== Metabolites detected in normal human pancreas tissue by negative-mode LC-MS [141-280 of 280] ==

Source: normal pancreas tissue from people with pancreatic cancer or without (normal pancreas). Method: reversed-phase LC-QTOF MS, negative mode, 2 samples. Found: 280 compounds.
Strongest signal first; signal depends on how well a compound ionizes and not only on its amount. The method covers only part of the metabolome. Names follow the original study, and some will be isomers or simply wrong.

Guanidinoacetic acid; Oxomalonic acid; 3-Nitrotyrosine; Pyruvic acid; Prostaglandin B1 (tentative): detected in 1 of 2; Pregnenolone: detected in 1 of 2; N-Acetylglycine; Cystathionine; Lysine; Oxalic acid; ADP-ribose; UDP-glucuronic acid; Methylmalonic acid; Adenosine; Vanillylmandelic acid; Hexanoic acid; Cortisone: detected in 1 of 2; 3,4-Dihydroxyphenylacetic acid.
Phenylacetic acid (tentative): detected in 1 of 2; Oxalomalic acid; 5-Phosphoribose; 4-Pyridoxic acid; 3-Hydroxy-3-methylglutaric acid: detected in 1 of 2; Ferulic acid; ATP; Phosphoglyceric acid; Malonic acid; Azelaic acid: detected in 1 of 2; Indican; Glyoxylic acid; 4-(2-Aminophenyl)-2,4-dioxobutanoic acid (tentative); 5-Hydroxymethyluracil; 4-Acetamidobutanoic acid: detected in 1 of 2; Orotic acid: detected in 1 of 2; 2-Hydroxyglutaric acid (tentative); UDP-glucose.
Prostaglandin H2 (tentative): detected in 1 of 2; Sphingosine 1-phosphate (tentative): detected in 1 of 2; Pentitol; Kynurenine; 5'-Methylthioadenosine; Aniline-2-sulfonic acid; 3-Methyl-2-oxovaleric acid; 4-Vinylphenol sulfate (tentative); Cyclic AMP or cAMP; Thiamine pyrophosphate: detected in 1 of 2; N-Acetylphenylalanine; N-Acetylglutamic acid: detected in 1 of 2; Androsterone glucuronide (tentative): detected in 1 of 2; Glyceric acid; O-Acetylserine; 3,4-Dihydroxyphenylglycol; Heptanoic acid; 4-Methyl-2-oxopentanoic acid.
NADP+; 2-Hydroxyquinoline; 3-Hydroxybenzaldehyde; UDP: detected in 1 of 2; Hydroxydecanoic acid (tentative): detected in 1 of 2; Salicyluric glucuronide (tentative) or Salicyluric acid glucuronide (tentative): detected in 1 of 2; N-Acetylasparagine: detected in 1 of 2; Glucuronolactone: detected in 1 of 2; Dimethyluric acid (tentative): detected in 1 of 2; Protoporphyrin; Tricosanoic acid: detected in 1 of 2; AICAR monophosphate; CDP-choline; Ornithine: detected in 1 of 2; Gulonic acid; 2-Oxoglutaric acid; N-Boc-glucosamine; S-Carboxymethylcysteine: detected in 1 of 2.
2',4'-Dihydroxyacetophenone; 4-Hydroxy-2-quinolinecarboxylic acid; Hypotaurine: detected in 1 of 2; Pyridinecarboxylic acid; Phenylacetaldehyde: detected in 1 of 2; Cycloheptanecarboxylic acid; Deoxyuridine: detected in 1 of 2; Cysteinesulfinic acid: detected in 1 of 2; Phosphonoacetic acid; GDP-mannose; Tetrahydrofolic acid: detected in 1 of 2; 1-Aminocyclopropanecarboxylic acid; dATP: detected in 1 of 2; dUTP; Hydroxyacetaminophen sulfate (tentative); 2-Aminophenol; N-Acetylleucine; CDP.
IMP: detected in 1 of 2; 2,6-Dihydroxypyridine; N-alpha-Acetyllysine; Cytosine: detected in 1 of 2; Methylhistidine: detected in 1 of 2; Phosphoenolpyruvic acid: detected in 1 of 2; Formylanthranilic acid (tentative); cGMP: detected in 1 of 2; Cinnavalininate (tentative): detected in 1 of 2; 2-Hydroxyphenylacetic acid: detected in 1 of 2; Dihydroorotic acid: detected in 1 of 2; dCDP: detected in 1 of 2; 2-Hydroxybutyric acid: detected in 1 of 2; Pyridoxine: detected in 1 of 2; Retinoic acid: detected in 1 of 2; Hexacosanoic acid: detected in 1 of 2; Oleic acid: detected in 1 of 2; Cinnamoylglycine (tentative): detected in 1 of 2.
Quinolinic acid; Citrulline: detected in 1 of 2; GTP: detected in 1 of 2; GDP: detected in 1 of 2; 2-Aminoethylphosphonic acid: detected in 1 of 2; Thyroxine: detected in 1 of 2; Folic acid: detected in 1 of 2; 3-Carboxy-4-methyl-5-propyl-2-furanpropanoic acid: detected in 1 of 2; Palmitic acid: detected in 1 of 2; 4-Acetamidophenyl glucuronide (tentative) or p-Acetamidophenyl glucuronide (tentative): detected in 1 of 2; Indole-3-acetamide: detected in 1 of 2; Acetylcarnitine: detected in 1 of 2; IDP: detected in 1 of 2; Dihexose: detected in 1 of 2; Sphinganine: detected in 1 of 2; CTP: detected in 1 of 2; Biotin: detected in 1 of 2; UTP: detected in 1 of 2.
Glucosamine 6-phosphate: detected in 1 of 2; Thiamine monophosphate: detected in 1 of 2; Lactoylglutathione (tentative): detected in 1 of 2; Acetylenedicarboxylic acid: detected in 1 of 2; 2,3-Bisphosphoglyceric acid: detected in 1 of 2; 2,3-Diphosphoglyceric acid: detected in 1 of 2; Cholesterol (tentative): detected in 1 of 2; dCMP: detected in 1 of 2; Benzoic acid: detected in 1 of 2; Pyridoxal: detected in 1 of 2; Methyl indole-3-acetate: detected in 1 of 2; Selenomethionine: detected in 1 of 2; N-Benzyloxycarbonylglycine: detected in 1 of 2; 3-Methyl-2-oxobutanoic acid (tentative): detected in 1 of 2.